# Exported protein (BP2915) in Bordetella pertussis

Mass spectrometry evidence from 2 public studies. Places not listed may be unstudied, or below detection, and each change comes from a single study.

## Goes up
• hfq deletion vs wild type, both in iron-replete medium [Bordetella pertussis Tohama I cultured in Steiner-Scholte medium]: quantified only in hfq mutant iron-replete (n=4)
• JN1 rplN 5'-UTR mutant vs wild type [Bordetella pertussis Tohama I bacterial cells grown in Stainer-Scholte medium]: 3.2x (n=3)
• JN1 rplN 5'-UTR mutant vs wild type [TCA-precipitated culture supernatant of Bordetella pertussis Tohama I grown in Stainer-Scholte medium]: 2x (n=3)

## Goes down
• iron-depleted vs iron-replete medium, hfq mutant [Bordetella pertussis Tohama I cultured in Steiner-Scholte medium]: quantified only in hfq mutant iron-replete (n=4)